# Zymomonas mobilis ZMO0179 (fructose-bisphosphate aldolase)

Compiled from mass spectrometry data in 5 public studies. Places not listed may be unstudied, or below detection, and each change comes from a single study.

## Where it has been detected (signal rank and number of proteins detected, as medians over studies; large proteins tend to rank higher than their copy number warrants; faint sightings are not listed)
• cultured cells	#410 of 1500 (5 studies, 360 to 450)

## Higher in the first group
• cellobiose-adapted growth vs glucose growth, in cell pellets of Zymomonas mobilis ZM4 expressing Caulobacter crescentus glycosyl hydrolase GH3: 3-fold (n=3)
• sucrose-adapted growth vs glucose growth, in cell pellets of Zymomonas mobilis ZM4 expressing Caulobacter crescentus glycosyl hydrolase GH3: 1.7-fold (n=3)
• cellobiose-adapted growth vs glucose growth, in extracellular fraction (culture supernatant) of Zymomonas mobilis ZM4 expressing Caulobacter crescentus glycosyl hydrolase GH3: 2-fold (n=3)
• aerobic vs anaerobic growth, rich medium, stationary phase, in Zymomonas mobilis ZM4 cells grown in rich medium with glucose: 1.7-fold (n=3)
• 6 h vs first sample during ammonium-limited shift to N2 fixation, in anaerobic minimal-medium cultures of Zymomonas mobilis ZM4 grown on glucose: 1.8-fold (n=3)
• 0.6 M ethanol vs untreated minimal medium, in Zymomonas mobilis ZM4 cultures grown anaerobically: 1.7-fold (n=3)
• 0.8 M ethanol vs untreated minimal medium, in Zymomonas mobilis ZM4 cultures grown anaerobically: 1.9-fold (n=3)
• 0.1 M isobutanol vs untreated minimal medium, in Zymomonas mobilis ZM4 cultures grown anaerobically: 1.6-fold (n=4)
• 0.15 M isobutanol vs untreated minimal medium, in Zymomonas mobilis ZM4 cultures grown anaerobically: 3-fold (n=4)

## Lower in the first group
• 100% hydrolysate vs minimal medium, in Zymomonas mobilis ZM4 cultures grown anaerobically: 1.5-fold (n=3)